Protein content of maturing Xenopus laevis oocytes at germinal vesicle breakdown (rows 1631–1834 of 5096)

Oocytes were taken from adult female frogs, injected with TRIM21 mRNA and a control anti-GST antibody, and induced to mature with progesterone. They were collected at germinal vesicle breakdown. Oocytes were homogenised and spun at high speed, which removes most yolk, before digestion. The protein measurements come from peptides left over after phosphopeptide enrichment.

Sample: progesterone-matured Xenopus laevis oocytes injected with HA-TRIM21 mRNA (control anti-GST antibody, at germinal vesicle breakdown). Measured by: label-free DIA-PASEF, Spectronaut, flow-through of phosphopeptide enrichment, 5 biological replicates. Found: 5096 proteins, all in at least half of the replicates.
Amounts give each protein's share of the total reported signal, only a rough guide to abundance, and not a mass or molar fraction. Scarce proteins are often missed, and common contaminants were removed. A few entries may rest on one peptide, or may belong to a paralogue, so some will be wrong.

| gene name | accession | name | abundance (ppm) |
| --- | --- | --- | --- |
| XELAEV_18005720mg | A0A974DZS8 | Beta-mannosidase | 71 |
| LOC398162 | A0A1L8H0E0 | G2/mitotic-specific cyclin-B2 | 71 |
| XELAEV_18029553mg | A0A974CTR1 | ABC transporter domain-containing protein | 71 |
| XELAEV_18021181mg | A0A974D924 | Nuclear pore complex protein | 71 |
| pafah1b3.L | Q6PAE4 | 1-alkyl-2-acetylglycerophosphocholine esterase | 71 |
| setd3.S | A0A8J0TFM7 | protein-histidine N-methyltransferase | 71 |
| frrs1 | Q6INU7 | Putative ferric-chelate reductase 1 | 71 |
| acat1-a | Q6NU46 | Acetyl-CoA acetyltransferase A, mitochondrial | 71 |
| capn2.L | A0A1L8G6L2 | Calpain-2 catalytic subunit | 71 |
| XELAEV_18019949mg | A0A974D6Q9 | peptidylprolyl isomerase | 71 |
| nup54.S | A0A8J1LKZ2 | Nucleoporin 54kDa S homeolog isoform X1 | 71 |
| prrc2c.L | A0A1L8GN33 | protein PRRC2C isoform X4 | 71 |
| orc3l | Q7ZTR4 | Origin recognition complex subunit 3 | 71 |
| ube2m.S | A0A1L8FGK7 | NEDD8-conjugating enzyme Ubc12 | 71 |
| csrp2.S | A0A1L8GUD0 | Cysteine and glycine rich protein 2 S homeolog isoform X1 | 71 |
| rtn4.S | A0A1L8G1I6 | Reticulon | 71 |
| XELAEV_18022836mg | A0A974D5I6 | Protein kinase domain-containing protein | 71 |
| XELAEV_18031169mg | A0A974CML8 | Cullin family profile domain-containing protein | 71 |
| npm1 | P07222 | Nucleophosmin | 71 |
| map2k6.L | Q6PF61 | mitogen-activated protein kinase kinase | 71 |
| vapbl.S | A0A8J1M227 | Vesicle-associated membrane protein-associated protein B/C isoform X2 | 71 |
| XELAEV_18044272mg | A0A974BYI8 | Probable ATP-dependent RNA helicase DDX5 | 71 |
| XELAEV_18008314mg | A0A974E3X8 | Mitochondrial ribosomal protein S30 | 71 |
| upk3a.L | A0A974HRZ1 | Uroplakin-3a | 71 |
| naa40 | Q6NUH2 | N-alpha-acetyltransferase 40 | 70 |
| pip4k2c | Q5PQ01 | Phosphatidylinositol 5-phosphate 4-kinase type-2 gamma | 70 |
| uba2-a/uba2-b | Q642Q1 | SUMO-activating enzyme subunit 2-A | 70 |
| get3 | Q6GNQ1 | ATPase GET3 | 70 |
| XELAEV_18022695mg | A0A974HNZ7 | Kelch domain-containing protein 4 | 70 |
| LOC108708239 | A0A1L8HFH1 | Uncharacterized protein LOC108708239 | 70 |
| ubqln4.S | A0A1L8F4L2 | Ubiquilin 4 S homeolog isoform X1 | 70 |
| XELAEV_18024851mg | A0A974CYS1 | NEDD8-activating enzyme E1 regulatory subunit | 70 |
| XELAEV_18024906mg | A0A974CYJ9 | RNA-binding protein NOB1 | 69 |
| ppa1.L | A0A1L8HUY4 | inorganic diphosphatase | 69 |
| fam136a | Q63ZH8 | Protein FAM136A | 69 |
| XELAEV_18001108mg | A0A974BPD4 | non-specific serine/threonine protein kinase | 69 |
| isoc1 | Q5PQA5 | Isochorismatase domain-containing protein 1 | 69 |
| mrpl49.L | A0A1L8GJK9 | Large ribosomal subunit protein mL49 | 69 |
| zpr1.L | A0A974CFQ8 | Zinc finger ZPR1-type domain-containing protein | 69 |
| pafah1b2.S | A0A1L8FFV6 | 1-alkyl-2-acetylglycerophosphocholine esterase | 69 |
| eif4b.L | A0A1L8HIK9 | Eukaryotic translation initiation factor 4B isoform X1 | 69 |
| XELAEV_18020695mg | A0A974HQW1 | VOC domain-containing protein | 69 |
| casp6.L | A0A974DXE9 | Caspase-6 | 69 |
| hdlbp.S | A0A1L8G4G8 | Vigilin | 69 |
| usp9x.L | A0A1L8HFA1 | ubiquitinyl hydrolase 1 | 69 |
| gpx7.S | A0A974CZJ6 | Glutathione peroxidase | 69 |
| XELAEV_18007776mg | A0A974I5J5 | Translation initiation factor eIF-2B subunit alpha | 69 |
| XELAEV_18006727mg | A0A974E1I5 | 40S ribosomal protein S6 | 69 |
| rab5a.S | A0A1L8FRH6 | Ras-related protein Rab-5A isoform X1 | 69 |
| tbc1d24 | A1A5K6 | TBC1 domain family member 24 | 68 |
| zc3h15 | Q6DD06 | Zinc finger CCCH domain-containing protein 15 | 68 |
| prim2.S | A0A1L8G3G3 | DNA primase large subunit | 68 |
| pitpnb.2.S | A0A1L8HQ41 | Phosphatidylinositol transfer protein beta isoform | 68 |
| rwdd1.S | A0A1L8G2Q1 | RWD domain containing 1 S homeolog isoform X1 | 68 |
| MGC78963 | A0A8J1MCB2 | Uncharacterized protein LOC414554 isoform X1 | 68 |
| idi1.S | A0A1L8FQL2 | isopentenyl-diphosphate Delta-isomerase | 68 |
| osbp.S | A0A8J0TE96 | Oxysterol-binding protein | 68 |
| hsp90aa1.1.L | A0A1L8F9X7 | Heat shock protein HSP 90-alpha | 68 |
| psmd8.L | A2RV94 | 26S proteasome non-ATPase regulatory subunit 8 | 68 |
| thumpd3.L | A0A1L8GPM8 | THUMP domain-containing protein 3 isoform X1 | 68 |
| cltb.S | A0A974DAW2 | Clathrin light chain | 68 |
| puf60.L | A0A8J0VLT8 | Poly(U)-binding-splicing factor PUF60 isoform X2 | 68 |
| psmd5.L | A0A1L8F643 | 26S proteasome non-ATPase regulatory subunit 5 | 68 |
| eif3g-b | Q641B2 | Eukaryotic translation initiation factor 3 subunit G-B | 68 |
| nipsnap1.S | A0A1L8HPW1 | Protein NipSnap homolog 1 | 68 |
| hbs1l.L | Q6GNS6 | HBS1-like protein | 68 |
| LOC108695580 | A0A8J1L3Q9 | zinc finger protein 850 | 67 |
| ctps2 | Q6GME1 | CTP synthase 2 | 67 |
| arpc1a-b | A0A1L8EXB5 | Actin-related protein 2/3 complex subunit 1A-B | 67 |
| pym1 | Q640E9 | Partner of Y14 and mago | 67 |
| dld.L | A0A1L8GZ54 | Dihydrolipoyl dehydrogenase | 67 |
| XELAEV_18047438mg | A0A974H1W9 | ATP synthase subunit f, mitochondrial | 67 |
| rab5b.S | A0A1L8H9N8 | Ras-related protein Rab-5B isoform X1 | 67 |
| copb2.L | A0A8J0V9C2 | Coatomer subunit beta' | 67 |
| nadsyn1.L | A0A1L8GIT4 | Glutamine-dependent NAD(+) synthetase | 67 |
| asmtl.L | Q6GNW7 | Acetylserotonin O-methyltransferase like L homeolog | 67 |
| rap1gds1-a | O93614 | Rap1 GTPase-GDP dissociation stimulator 1-A | 67 |
| dapl1.S | A3KMU5 | Death-associated protein-like 1.S | 67 |
| XELAEV_18014582mg | A0A974DID3 | 14-3-3 protein epsilon | 67 |
| XELAEV_18028173mg | A0A974CWM4 | Cell division cycle 5-like protein | 67 |
| XELAEV_18044383mg | A0A974BZC1 | Tetraspanin | 67 |
| XELAEV_18025194mg | Q6NTR0 | Uroporphyrinogen decarboxylase | 67 |
| ap2a1.L | A0A1L8FNQ2 | AP-2 complex subunit alpha | 67 |
| nup98l.L | A0A8J1MAF6 | Nuclear pore complex protein Nup98-Nup96 | 66 |
| ipo5.S | Q2NL56 | Importin 5 S homeolog | 66 |
| rai1.L | A0A1L8EYP3 | Retinoic acid-induced protein 1 | 66 |
| poldip2.S | A0A8J0UKC1 | Polymerase delta-interacting protein 2 | 66 |
| wdr36.L | A0A8J0Q7F8 | WD repeat domain 36 L homeolog | 66 |
| mvp.S | A0A8J1LWL1 | Major vault protein | 66 |
| XELAEV_18019894mg | A0A974D7Q4 | Periodic tryptophan protein 1 homolog | 66 |
| gga1.L | A0A1L8GNW8 | ADP-ribosylation factor-binding protein GGA1 | 66 |
| XELAEV_18045315mg | A0A974C063 | Aminoacyl tRNA synthase complex-interacting multifunctional protein 2 | 66 |
| gtpbp6 | Q6DCC6 | Putative GTP-binding protein 6 | 66 |
| ilf2.S | A0A8J0TQU3 | Interleukin enhancer-binding factor 2 homolog isoform X1 | 66 |
| ssh | Q6IVY4 | Protein phosphatase Slingshot homolog | 66 |
| XELAEV_180269142mg | Q6DFA3 | Ribonuclease T2 | 66 |
| XELAEV_18027277mg | A0A974HJW6 | Midasin | 66 |
| snx2.L | A0A1L8I1J9 | Sorting nexin-2 | 66 |
| cd2ap.L | A0A8J1KPI2 | CD2-associated protein L homeolog isoform X1 | 66 |
| pdia2.S | A0A1L8ER13 | Protein disulfide-isomerase | 65 |
| fip1l1.S | A0A8J0U286 | Pre-mRNA 3'-end-processing factor FIP1 | 65 |
| iars2.L | A0A1L8G6E9 | isoleucine--tRNA ligase | 65 |
| XELAEV_18044302mg | A0A974BYJ9 | Carboxypeptidase | 65 |
| LOC108716560 | A0A8J0VFD4 | 2'-deoxynucleoside 5'-phosphate N-hydrolase 1 | 65 |
| uchl5.S | A0A1L8GGT8 | Ubiquitin carboxyl-terminal hydrolase | 65 |
| adprs.L | A0A1L8HE28 | ADP-ribosylhydrolase ARH3 | 65 |
| pola2.L | A0A1L8GJG1 | DNA polymerase alpha subunit B | 65 |
| eif5.L | A0A1L8FA49 | Eukaryotic translation initiation factor 5 | 65 |
| macrod1.S | A0A8J0V0Q8 | ADP-ribose glycohydrolase MACROD1 isoform X1 | 65 |
| mon2.L | A0A8J1MH13 | Protein MON2 homolog | 65 |
| XELAEV_18044875mg | A0A974BZH8 | Uncharacterized protein | 65 |
| fxn.L | A0A1L8HY60 | Frataxin, mitochondrial | 65 |
| ap3b1.L | A0A8J0UBM7 | AP-3 complex subunit beta | 65 |
| glrx5.S | A0A1L8F0C6 | Glutaredoxin-related protein 5, mitochondrial | 65 |
| bckdha.L | A0A1L8F8Z5 | 2-oxoisovalerate dehydrogenase subunit alpha | 65 |
| XELAEV_18032019mg | A0A974HGN3 | Large ribosomal subunit protein uL15m | 65 |
| eif2b2.L | A0A1L8F992 | Translation initiation factor eIF-2B subunit beta | 65 |
| stam2.L | A0A1L8EVW6 | Signal transducing adapter molecule 2 | 65 |
| LOC108708365 | A0A8J0UI92 | 28S ribosomal protein S23, mitochondrial-like | 65 |
| XELAEV_18010538mg | A0A974DWU3 | Large ribosomal subunit protein mL40 | 64 |
| uqcc1.L | A0A1L8ES47 | Ubiquinol-cytochrome-c reductase complex assembly factor 1-like | 64 |
| sdha-b | Q801S2 | Succinate dehydrogenase [ubiquinone] flavoprotein subunit B, mitochondrial | 64 |
| mlec-b | Q8AVF4 | Malectin-B | 64 |
| nsfl1c.S | A0A1L8ELZ2 | NSFL1 cofactor p47 | 64 |
| XELAEV_18010493mg | A0A974DWP7 | CN hydrolase domain-containing protein | 64 |
| dmac2l.L | A0A974C852 | Mitochondrial ATP synthase regulatory component factor B | 64 |
| lrba.L | A0A1L8HUJ2 | Lipopolysaccharide-responsive and beige-like anchor protein isoform X2 | 64 |
| PP2A | Q92138 | Phosphorylase phosphatase | 64 |
| XELAEV_18014431mg | A0A974DGR9 | Protein MIX23 | 64 |
| ttc9c.L | A0A1L8GJN2 | Tetratricopeptide repeat protein 9C | 64 |
| wdhd1 | O13046 | WD repeat and HMG-box DNA-binding protein 1 | 64 |
| rab1a.S | A0A974HIW3 | Ras-related protein Rab-1A | 64 |
| stx12.L | A0A8J0UF14 | Syntaxin-12 | 64 |
| vps16.S | A0A1L8HBP7 | Vacuolar protein sorting-associated protein 16 homolog | 64 |
| ndufv2.L | A0A1L8FYH9 | NADH dehydrogenase [ubiquinone] flavoprotein 2, mitochondrial | 64 |
| XELAEV_18035227mg | A0A974HC91 | Isobutyryl-CoA dehydrogenase, mitochondrial | 64 |
| capn7.L | A0A1L8FWJ7 | Calpain-7 isoform X1 | 64 |
| MGC83403 | B7ZRY8 | Inositol-1-monophosphatase | 63 |
| sirt2.S | A0A8J1LAG7 | NAD-dependent protein deacetylase | 63 |
| mrpl9.S | A0A8J1LKZ1 | Large ribosomal subunit protein bL9m | 63 |
| pcbd | Q91901 | Pterin-4-alpha-carbinolamine dehydratase | 63 |
| LOC108697536 | A0A1L8FFG3 | Pre-mRNA-processing factor 19 | 63 |
| tubgcp2.L | A0A8J0T6B8 | Gamma-tubulin complex component | 63 |
| XELAEV_18022156mg | A0A974HNF9 | EH domain-containing protein 1 | 63 |
| hif1an.L | A0A8J1L5D5 | Hypoxia-inducible factor 1-alpha inhibitor | 63 |
| XELAEV_18014933mg | A0A974HVX1 | Dehydrogenase/reductase SDR family member 11 | 63 |
| atp5f1c.L | A0A974DER3 | ATP synthase subunit gamma | 63 |
| gemin4.L | A0A1L8HG39 | Gem-associated protein 4 | 63 |
| isoc2 | Q5PQ71 | Isochorismatase domain-containing protein 2 | 63 |
| lims1.L | A0A8J1M5C2 | LIM domain-containing protein | 63 |
| atp2b1.L | A0A8J1MH84 | Calcium-transporting ATPase | 63 |
| XELAEV_18026119mg | A0A974HIR2 | DNA mismatch repair protein | 63 |
| cert1 | Q6NRZ4 | Ceramide transfer protein | 63 |
| gspt1.S | A0A1L8EQ43 | Eukaryotic peptide chain release factor GTP-binding subunit | 63 |
| c4h11orf68.L | A0A1L8GK09 | UPF0696 protein C11orf68 homolog | 62 |
| LOC108708824 | A0A1L8HK01 | Piwi-like protein 1 | 62 |
| XB5852426.L | A0A1L8HDA5 | adenine phosphoribosyltransferase | 62 |
| XELAEV_18006214mg | A0A974E075 | SGTA homodimerisation domain-containing protein | 62 |
| vps52.L | A0A1L8F8B3 | Vacuolar protein sorting-associated protein 52 homolog | 62 |
| XELAEV_18021203mg | A0A974D8R7 | Myb-like domain-containing protein | 62 |
| lsm4.L | A0A1L8HWU0 | U6 snRNA-associated Sm-like protein LSm4 | 62 |
| LOC108711265 | A0A1L8GZR0 | Uncharacterized protein LOC108711265 isoform X1 | 62 |
| XELAEV_18043734mg | A0A974BXD5 | DNA ligase | 62 |
| snx4.L | A0A1L8EV99 | Sorting nexin-4 | 62 |
| mrps5.L | A0A1L8G7F0 | Small ribosomal subunit protein uS5m | 62 |
| elp3 | Q5HZM6 | Elongator complex protein 3 | 62 |
| top2a.L | A0A974BW41 | DNA topoisomerase 2 | 62 |
| xlZPC | Q91675 | Zona pellucida sperm-binding protein 3 | 62 |
| XELAEV_18032045mg | A0A974CPI4 | PDZ domain-containing protein | 62 |
| LOC108699996 | A0A8J1LMN9 | HECT-type E3 ubiquitin transferase | 62 |
| oxct1.S | A0A8J1M5D4 | Succinyl-CoA:3-ketoacid coenzyme A transferase 1, mitochondrial isoform X3 | 62 |
| XELAEV_18004060mg | A0A974BRX2 | palmitoyl-protein hydrolase | 62 |
| XELAEV_18029945mg | A0A974CUA1 | Large ribosomal subunit protein mL44 | 62 |
| XELAEV_18038538mg | A0A974C660 | Mitochondrial import inner membrane translocase subunit | 61 |
| csf1.S | A0A1L8H6Z5 | Colony stimulating factor-1 S homeolog isoform X1 | 61 |
| MGC147117.S | A0A974CZH4 | C-factor-like | 61 |
| LOC108699570 | A0A1L8FBP6 | Pentraxin family member | 61 |
| XELAEV_18007023mg | A0A974E221 | phosphoenolpyruvate carboxykinase (GTP) | 61 |
| mcm7-b | Q7ZXB1 | DNA replication licensing factor mcm7-B | 61 |
| XELAEV_18009381mg | A0A974I0D5 | HORMA domain-containing protein | 61 |
| trim28.L | A0A1L8FMQ6 | Tripartite motif containing 28 L homeolog isoform X1 | 61 |
| XELAEV_18036540mg | A0A974HDK5 | TIL domain-containing protein | 61 |
| ncstn.L | A0A1L8FCM9 | Nicastrin | 61 |
| rac3.S | A0A8J0TYX7 | Ras-related C3 botulinum toxin substrate 1 | 61 |
| prkar2a.S | A0A1L8GHR4 | cAMP-dependent protein kinase type II-alpha regulatory subunit | 61 |
| LOC108700685 | A0A8J1LLH4 | Uncharacterized protein LOC108700685 isoform X2 | 61 |
| sumo3 | Q7SZ22 | Small ubiquitin-related modifier 3 | 61 |
| pudp.L | A0A8J0Q4U6 | Pseudouridine 5'-phosphatase | 61 |
| pkr2.L | A0A1L8G7H7 | Interferon-induced, Double-stranded RNA-activated protein kinase isoform X1 | 61 |
| XELAEV_18024664mg | A0A974CZ95 | Tumor susceptibility gene 101 protein | 61 |
| msh2 | A0A1B4WRB1 | DNA mismatch repair protein | 61 |
| XELAEV_18014500mg | A0A974DIJ2 | WD repeat-containing protein 4 | 61 |
| mrto4.S | A0A1L8FHN4 | Ribosome assembly factor mrt4 | 60 |
| ranbp2.S | A0A8J0UNV9 | E3 SUMO-protein ligase RanBP2 | 60 |
| cast.S | A0A8J0UAU1 | Calpastatin | 60 |
| coq4 | A9JS49 | Ubiquinone biosynthesis protein COQ4 homolog, mitochondrial | 60 |
| npl.S | A0A1L8GG39 | N-acetylneuraminate lyase | 60 |
| LOC495095 | Q5XH10 | LOC495095 protein | 60 |
| LOC108711332 | A0A8J1MLP0 | Mucin-3A isoform X3 | 60 |
| an3 | P24346 | Putative ATP-dependent RNA helicase an3 | 60 |
| gatd3.L | A0A974DKJ5 | DJ-1/PfpI domain-containing protein | 60 |
| cwf19l1 | Q8AVL0 | CWF19-like protein 1 | 60 |
| pcnp.S | A0A1L8H8E7 | PEST proteolytic signal-containing nuclear protein | 60 |
| agl.S | A0A1L8GGF7 | Glycogen debranching enzyme | 60 |